Title: Blood plasma proteome of patients with colorectal carcinoma (human)

Preoperative blood plasma was collected from patients undergoing surgery for colorectal carcinoma at stages I to III and analysed by label-free shotgun proteomics. The patients' stages are mixed here. The profile is dominated by classical circulating proteins.

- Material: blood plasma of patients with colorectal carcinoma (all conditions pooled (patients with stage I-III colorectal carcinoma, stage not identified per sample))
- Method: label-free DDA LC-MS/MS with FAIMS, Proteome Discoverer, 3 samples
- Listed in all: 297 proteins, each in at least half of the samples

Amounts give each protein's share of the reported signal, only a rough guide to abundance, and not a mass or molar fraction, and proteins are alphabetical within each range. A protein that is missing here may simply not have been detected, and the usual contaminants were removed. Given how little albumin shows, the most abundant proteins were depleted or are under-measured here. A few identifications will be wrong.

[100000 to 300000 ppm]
- HP Haptoglobin [P00738]
- TF Serotransferrin [P02787]

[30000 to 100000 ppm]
- A2M Alpha-2-macroglobulin [P01023]
- APOA1 Apolipoprotein A-I [P02647]
- HBB Hemoglobin subunit beta [P68871]
- IGHA1 Immunoglobulin heavy constant alpha 1 [P01876]
- IGHG2 Immunoglobulin heavy constant gamma 2 [P01859]
- P0DOX5 Immunoglobulin gamma-1 heavy chain
- SERPINA1 Alpha-1-antitrypsin [P01009]

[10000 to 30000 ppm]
- AHSG Alpha-2-HS-glycoprotein [P02765]
- C3 Complement C3 [P01024]
- CP Ceruloplasmin [P00450]
- GC Vitamin D-binding protein [P02774]
- HBA1 Hemoglobin subunit alpha [P69905]
- HPX Hemopexin [P02790]
- IGHM Immunoglobulin heavy constant mu [P01871]
- IGLL5 Immunoglobulin lambda-like polypeptide 5 [B9A064]
- ORM1 Alpha-1-acid glycoprotein 1 [P02763]
- P0DOX2 Immunoglobulin alpha-2 heavy chain
- P0DOX7 Immunoglobulin kappa light chain

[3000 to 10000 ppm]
- A1BG Alpha-1B-glycoprotein [P04217]
- ACTB Actin, cytoplasmic 1 [P60709]
- APOA2 Apolipoprotein A-II [P02652]
- APOA4 Apolipoprotein A-IV [P06727]
- AZGP1 Zinc-alpha-2-glycoprotein [P25311]
- IGHG3 Immunoglobulin heavy constant gamma 3 [P01860]
- IGKC Immunoglobulin kappa constant [P01834]
- LRG1 Leucine-rich alpha-2-glycoprotein [P02750]
- ORM2 Alpha-1-acid glycoprotein 2 [P19652]
- SERPINA3 Alpha-1-antichymotrypsin [P01011]

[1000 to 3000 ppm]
- AFM Afamin [P43652]
- AGT Angiotensinogen [P01019]
- C1S Complement C1s subcomponent [P09871]
- C4B Complement C4-B [P0C0L5]
- IGHG4 Immunoglobulin heavy constant gamma 4 [P01861]
- IGKV2D-24 Probable non-functional immunoglobulin kappa variable 2D-24 [A0A075B6R9]
- IGKV3D-20 Immunoglobulin kappa variable 3D-20 [A0A0C4DH25]
- IGLC2 Immunoglobulin lambda constant 2 [P0DOY2]
- JCHAIN Immunoglobulin J chain [P01591]
- SERPINC1 Antithrombin-III [P01008]

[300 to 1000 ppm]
- ACTN1 Alpha-actinin-1 [P12814]
- AMBP Protein AMBP [P02760]
- APOC2 Apolipoprotein C-II [P02655]
- APOC3 Apolipoprotein C-III [P02656]
- APOD Apolipoprotein D [P05090]
- ATRN Attractin [O75882]
- CA1 Carbonic anhydrase 1 [P00915]
- CLU Clusterin [P10909]
- FGA Fibrinogen alpha chain [P02671]
- FGG Fibrinogen gamma chain [P02679]
- GSN Gelsolin [P06396]
- HBD Hemoglobin subunit delta [P02042]
- IGHV3-15 Immunoglobulin heavy variable 3-15 [A0A0B4J1V0]
- IGHV3-23 Immunoglobulin heavy variable 3-23 [P01764]
- IGHV3-7 Immunoglobulin heavy variable 3-7 [P01780]
- IGKV1D-33 Immunoglobulin kappa variable 1D-33 [P01593]
- IGKV2-30 Immunoglobulin kappa variable 2-30 [P06310]
- IGKV2-40 Immunoglobulin kappa variable 2-40 [A0A087WW87]
- IGKV3-20 Immunoglobulin kappa variable 3-20 [P01619]
- IGKV3D-11 Immunoglobulin kappa variable 3D-11 [A0A0A0MRZ8]
- IGKV4-1 Immunoglobulin kappa variable 4-1 [P06312]
- IGLV1-47 Immunoglobulin lambda variable 1-47 [P01700]
- IGLV1-51 Immunoglobulin lambda variable 1-51 [P01701]
- IGLV3-10 Immunoglobulin lambda variable 3-10 [A0A075B6K4]
- IGLV3-19 Immunoglobulin lambda variable 3-19 [P01714]
- ITIH3 Inter-alpha-trypsin inhibitor heavy chain H3 [Q06033]
- ITIH4 Inter-alpha-trypsin inhibitor heavy chain H4 [Q14624]
- KNG1 Kininogen-1 [P01042]
- LUM Lumican [P51884]
- SAA4 Serum amyloid A-4 protein [P35542]
- SERPINA6 Corticosteroid-binding globulin [P08185]
- SERPINA7 Thyroxine-binding globulin [P05543]
- SERPINF2 Alpha-2-antiplasmin [P08697]
- SERPING1 Plasma protease C1 inhibitor [P05155]
- TTR Transthyretin [P02766]

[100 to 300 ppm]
- ACTG2 Actin, gamma-enteric smooth muscle [P63267]
- APOL1 Apolipoprotein L1 [O14791]
- B2M Beta-2-microglobulin [P61769]
- BTD Biotinidase [P43251]
- C1RL Complement C1r subcomponent-like protein [Q9NZP8]
- C9 Complement component C9 [P02748]
- CALM3 Calmodulin-3 [P0DP25]
- CD5L CD5 antigen-like [O43866]
- CPN2 Carboxypeptidase N subunit 2 [P22792]
- CRP C-reactive protein [P02741]
- F13A1 Coagulation factor XIII A chain [P00488]
- F2 Prothrombin [P00734]
- FCN3 Ficolin-3 [O75636]
- FGB Fibrinogen beta chain [P02675]
- FLNA Filamin-A [P21333]
- GPX3 Glutathione peroxidase 3 [P22352]
- HPR Haptoglobin-related protein [P00739]
- IGHV3-49 Immunoglobulin heavy variable 3-49 [A0A0A0MS15]
- IGHV3-64D Immunoglobulin heavy variable 3-64D [A0A0J9YX35]
- IGHV3-72 Immunoglobulin heavy variable 3-72 [A0A0B4J1Y9]
- IGHV3-9 Immunoglobulin heavy variable 3-9 [P01782]
- IGHV4-28 Immunoglobulin heavy variable 4-28 [A0A0C4DH34]
- IGHV4-34 Immunoglobulin heavy variable 4-34 [P06331]
- IGKV1-12 Immunoglobulin kappa variable 1-12 [A0A0C4DH73]
- IGKV1-27 Immunoglobulin kappa variable 1-27 [A0A075B6S5]
- IGKV3D-15 Immunoglobulin kappa variable 3D-15 [A0A087WSY6]
- IGLV1-40 Immunoglobulin lambda variable 1-40 [P01703]
- IGLV3-27 Immunoglobulin lambda variable 3-27 [P01718]
- IGLV3-9 Immunoglobulin lambda variable 3-9 [A0A075B6K5]
- IGLV7-46 Immunoglobulin lambda variable 7-46 [A0A075B6I9]
- IGLV9-49 Immunoglobulin lambda variable 9-49 [A0A0B4J1Y8]
- ITIH1 Inter-alpha-trypsin inhibitor heavy chain H1 [P19827]
- ITIH2 Inter-alpha-trypsin inhibitor heavy chain H2 [P19823]
- P0DOX3 Immunoglobulin delta heavy chain
- PON1 Serum paraoxonase/arylesterase 1 [P27169]
- PRDX2 Peroxiredoxin-2 [P32119]
- RBP4 Retinol-binding protein 4 [P02753]
- SERPIND1 Heparin cofactor 2 [P05546]
- VCL Vinculin [P18206]

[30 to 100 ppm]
- APOB Apolipoprotein B-100 [P04114]
- APOC1 Apolipoprotein C-I [P02654]
- APOE Apolipoprotein E [P02649]
- APOH Beta-2-glycoprotein 1 [P02749]
- APOM Apolipoprotein M [O95445]
- BCHE Cholinesterase [P06276]
- C4A Complement C4-A [P0C0L4]
- CA2 Carbonic anhydrase 2 [P00918]
- CD163 Scavenger receptor cysteine-rich type 1 protein M130 [Q86VB7]
- CD44 CD44 antigen [P16070]
- CFB Complement factor B [P00751]
- CNDP1 Beta-Ala-His dipeptidase [Q96KN2]
- DES Desmin [P17661]
- ENO1 Alpha-enolase [P06733]
- F10 Coagulation factor X [P00742]
- F13B Coagulation factor XIII B chain [P05160]
- FBLN1 Fibulin-1 [P23142]
- FETUB Fetuin-B [Q9UGM5]
- GP1BA Platelet glycoprotein Ib alpha chain [P07359]
- HSPA5 Endoplasmic reticulum chaperone BiP [P11021]
- IGHA2 Immunoglobulin heavy constant alpha 2 [P01877]
- IGHV1-18 Immunoglobulin heavy variable 1-18 [A0A0C4DH31]
- IGHV1-69 Immunoglobulin heavy variable 1-69 [P01742]
- IGHV3-35 Probable non-functional immunoglobulin heavy variable 3-35 [A0A0C4DH35]
- IGHV3-73 Immunoglobulin heavy variable 3-73 [A0A0B4J1V6]
- IGHV5-51 Immunoglobulin heavy variable 5-51 [A0A0C4DH38]
- IGHV7-4-1 Immunoglobulin heavy variable 7-4-1 [A0A0J9YVY3]
- IGKV1-16 Immunoglobulin kappa variable 1-16 [P04430]
- IGKV1-17 Immunoglobulin kappa variable 1-17 [P01599]
- IGLV8-61 Immunoglobulin lambda variable 8-61 [A0A075B6I0]
- LCAT Phosphatidylcholine-sterol acyltransferase [P04180]
- MYH11 Myosin-11 [P35749]
- PLG Plasminogen [P00747]
- PRDX6 Peroxiredoxin-6 [P30041]
- PROS1 Vitamin K-dependent protein S [P07225]
- S100A9 Protein S100-A9 [P06702]
- SHBG Sex hormone-binding globulin [P04278]
- TAGLN Transgelin [Q01995]
- TMSB4X Thymosin beta-4 [P62328]
- TPI1 Triosephosphate isomerase [P60174]
- VCAM1 Vascular cell adhesion protein 1 [P19320]
- VIM Vimentin [P08670]

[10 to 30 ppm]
- APOF Apolipoprotein F [Q13790]
- C2 Complement C2 [P06681]
- CD14 Monocyte differentiation antigen CD14 [P08571]
- CFL1 Cofilin-1 [P23528]
- CLEC3B Tetranectin [P05452]
- COL6A1 Collagen alpha-1(VI) chain [P12109]
- COL6A3 Collagen alpha-3(VI) chain [P12111]
- CPN1 Carboxypeptidase N catalytic chain [P15169]
- CRISP3 Cysteine-rich secretory protein 3 [P54108]
- DBH Dopamine beta-hydroxylase [P09172]
- FCGBP IgGFc-binding protein [Q9Y6R7]
- FCGR3A Low affinity immunoglobulin gamma Fc region receptor III-A [P08637]
- GPLD1 Phosphatidylinositol-glycan-specific phospholipase D [P80108]
- GSTO1 Glutathione S-transferase omega-1 [P78417]
- IGHV1-24 Immunoglobulin heavy variable 1-24 [A0A0C4DH33]
- IGHV1-3 Immunoglobulin heavy variable 1-3 [A0A0C4DH29]
- IGHV1-46 Immunoglobulin heavy variable 1-46 [P01743]
- IGHV2-5 Immunoglobulin heavy variable 2-5 [P01817]
- IGHV2-70D Immunoglobulin heavy variable 2-70D [A0A0C4DH43]
- IGHV3-13 Immunoglobulin heavy variable 3-13 [P01766]
- IGHV3-20 Immunoglobulin heavy variable 3-20 [A0A0C4DH32]
- IGHV3-30 Immunoglobulin heavy variable 3-30 [P01768]
- IGHV3-43 Immunoglobulin heavy variable 3-43 [A0A0B4J1X8]
- IGKV1-5 Immunoglobulin kappa variable 1-5 [P01602]
- IGKV1-8 Immunoglobulin kappa variable 1-8 [A0A0C4DH67]
- IGKV1D-13 Immunoglobulin kappa variable 1D-13 [A0A0B4J2D9]
- IGKV1D-39 Immunoglobulin kappa variable 1D-39 [P04432]
- IGKV2-29 Immunoglobulin kappa variable 2-29 [A2NJV5]
- IGLV2-11 Immunoglobulin lambda variable 2-11 [P01706]
- IGLV2-18 Immunoglobulin lambda variable 2-18 [A0A075B6J9]
- IGLV2-8 Immunoglobulin lambda variable 2-8 [P01709]
- IGLV3-25 Immunoglobulin lambda variable 3-25 [P01717]
- LGALS3BP Galectin-3-binding protein [Q08380]
- LPA Apolipoprotein(a) [P08519]
- LYVE1 Lymphatic vessel endothelial hyaluronic acid receptor 1 [Q9Y5Y7]
- MASP1 Mannan-binding lectin serine protease 1 [P48740]
- MBL2 Mannose-binding protein C [P11226]
- MYL6 Myosin light polypeptide 6 [P60660]
- P0DOX6 Immunoglobulin mu heavy chain
- PARK7 Parkinson disease protein 7 [Q99497]
- PIGR Polymeric immunoglobulin receptor [P01833]
- PNP Purine nucleoside phosphorylase [P00491]
- PROCR Endothelial protein C receptor [Q9UNN8]
- PVR Poliovirus receptor [P15151]
- S100A4 Protein S100-A4 [P26447]
- SAA1 Serum amyloid A-1 protein [P0DJI8]
- SERPINB1 Leukocyte elastase inhibitor [P30740]
- TFRC Transferrin receptor protein 1 [P02786]
- TGFBI Transforming growth factor-beta-induced protein ig-h3 [Q15582]
- TLN1 Talin-1 [Q9Y490]
- VNN1 Pantetheinase [O95497]
- YWHAB 14-3-3 protein beta/alpha [P31946]
- YWHAH 14-3-3 protein eta [Q04917]

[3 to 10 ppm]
- ALCAM CD166 antigen [Q13740]
- AOC3 Amine oxidase [copper-containing] 3 [Q16853]
- ATP5F1B ATP synthase F(1) complex subunit beta, mitochondrial [P06576]
- C1R Complement C1r subcomponent [P00736]
- C6 Complement component C6 [P13671]
- C7 Complement component C7 [P10643]
- CAPZA1 F-actin-capping protein subunit alpha-1 [P52907]
- CDH13 Cadherin-13 [P55290]
- CDH5 Cadherin-5 [P33151]
- CHL1 Neural cell adhesion molecule L1-like protein [O00533]
- CKB Creatine kinase B-type [P12277]
- COL6A2 Collagen alpha-2(VI) chain [P12110]
- COMP Cartilage oligomeric matrix protein [P49747]
- CSRP1 Cysteine and glycine-rich protein 1 [P21291]
- CTSD Cathepsin D [P07339]
- EFEMP1 EGF-containing fibulin-like extracellular matrix protein 1 [Q12805]
- FCN2 Ficolin-2 [Q15485]
- GGH Gamma-glutamyl hydrolase [Q92820]
- GSS Glutathione synthetase [P48637]
- H3C1 Histone H3.1 [P68431]
- H3C15 Histone H3.2 [Q71DI3]
- H4C1 Histone H4 [P62805]
- HGFAC Hepatocyte growth factor activator serine protease [Q04756]
- HSP90B1 Endoplasmin [P14625]
- ICAM1 Intercellular adhesion molecule 1 [P05362]
- ICOSLG ICOS ligand [O75144]
- IGHV1-2 Immunoglobulin heavy variable 1-2 [P23083]
- IGHV3-11 Immunoglobulin heavy variable 3-11 [P01762]
- IGHV3-21 Immunoglobulin heavy variable 3-21 [A0A0B4J1V1]
- IGHV3-74 Immunoglobulin heavy variable 3-74 [A0A0B4J1X5]
- IGKV1D-16 Immunoglobulin kappa variable 1D-16 [P01601]
- IGLC7 Immunoglobulin lambda constant 7 [A0M8Q6]
- IGLV4-69 Immunoglobulin lambda variable 4-69 [A0A075B6H9]
- LAMP1 Lysosome-associated membrane glycoprotein 1 [P11279]
- MAN1A1 Mannosyl-oligosaccharide 1,2-alpha-mannosidase IA [P33908]
- MMRN1 Multimerin-1 [Q13201]
- MYL9 Myosin regulatory light polypeptide 9 [P24844]
- NCAM1 Neural cell adhesion molecule 1 [P13591]
- PDIA3 Protein disulfide-isomerase A3 [P30101]
- PEPD Xaa-Pro dipeptidase [P12955]
- PPIA Peptidyl-prolyl cis-trans isomerase A [P62937]
- PROC Vitamin K-dependent protein C [P04070]
- PROZ Vitamin K-dependent protein Z [P22891]
- PTPRG Receptor-type tyrosine-protein phosphatase gamma [P23470]
- PTPRJ Receptor-type tyrosine-protein phosphatase eta [Q12913]
- S100A8 Protein S100-A8 [P05109]
- SELL L-selectin [P14151]
- SLC4A1 Band 3 anion transport protein [P02730]
- SOD1 Superoxide dismutase [Cu-Zn] [P00441]
- SPTA1 Spectrin alpha chain, erythrocytic 1 [P02549]
- SPTB Spectrin beta chain, erythrocytic [P11277]
- TKT Transketolase [P29401]
- TPM1 Tropomyosin alpha-1 chain [P09493]
- TUBA1B Tubulin alpha-1B chain [P68363]
- TXN Thioredoxin [P10599]
- VWF von Willebrand factor [P04275]

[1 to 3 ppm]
- CNTN1 Contactin-1 [Q12860]
- DAG1 Dystroglycan 1 [Q14118]
- DPEP2 Dipeptidase 2 [Q9H4A9]
- DSC2 Desmocollin-2 [Q02487]
- ESD S-formylglutathione hydrolase [P10768]
- GDI1 Rab GDP dissociation inhibitor alpha [P31150]
- HLA-A HLA class I histocompatibility antigen, A alpha chain [P04439]
- HSPG2 Basement membrane-specific heparan sulfate proteoglycan core protein [P98160]
- ICAM2 Intercellular adhesion molecule 2 [P13598]
- IGHV3-53 Immunoglobulin heavy variable 3-53 [P01767]
- ITGB1 Integrin beta-1 [P05556]
- LRP1 Prolow-density lipoprotein receptor-related protein 1 [Q07954]
- OGN Mimecan [P20774]
- PGAM1 Phosphoglycerate mutase 1 [P18669]
- PKM Pyruvate kinase PKM [P14618]
- POSTN Periostin [Q15063]
- PRAP1 Proline-rich acidic protein 1 [Q96NZ9]
- RHOA Transforming protein RhoA [P61586]
- TGOLN2 Trans-Golgi network integral membrane protein 2 [O43493]
- TNXB Tenascin-X [P22105]
- VASN Vasorin [Q6EMK4]

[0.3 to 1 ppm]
- ALDH1A1 Aldehyde dehydrogenase 1A1 [P00352]
- ARHGDIA Rho GDP-dissociation inhibitor 1 [P52565]
- CFHR2 Complement factor H-related protein 2 [P36980]
- HNRNPK Heterogeneous nuclear ribonucleoprotein K [P61978]
- IGF2R Cation-independent mannose-6-phosphate receptor [P11717]
- JUP Junction plakoglobin [P14923]
- MCAM Cell surface glycoprotein MUC18 [P43121]
- NAPRT Nicotinate phosphoribosyltransferase [Q6XQN6]
- PGM5 Phosphoglucomutase-like protein 5 [Q15124]
- SLC3A2 Amino acid transporter heavy chain SLC3A2 [P08195]

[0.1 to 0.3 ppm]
- DSP Desmoplakin [P15924]

Acute-phase and transport proteins lead the list, with haptoglobin, transferrin and alpha-2-macroglobulin at the top, alongside abundant immunoglobulins, alpha-1-antitrypsin, apolipoproteins and complement factors. The percentages are shares of the total protein signal, not absolute amounts. Haemoglobin chains and red-cell band 3 point to some haemolysis or red-cell carry-over during sample handling.